== Glycine max psbC Photosystem II CP43 reaction center protein ==

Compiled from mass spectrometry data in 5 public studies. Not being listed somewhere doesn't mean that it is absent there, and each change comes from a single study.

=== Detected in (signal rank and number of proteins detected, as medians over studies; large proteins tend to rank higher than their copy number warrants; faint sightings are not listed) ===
leaf | rank 44 of 1800 (4 studies, 15 to 74)
leaf (Glycine max with Tetranychus urticae) | rank 99 of 840 (1 study)
root | rank 1100 of 5500 (1 study)

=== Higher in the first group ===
Tetranychus urticae infestation (21 days) vs not infested [leaves of soybean plants (Glycine max)]: 3x (n=3)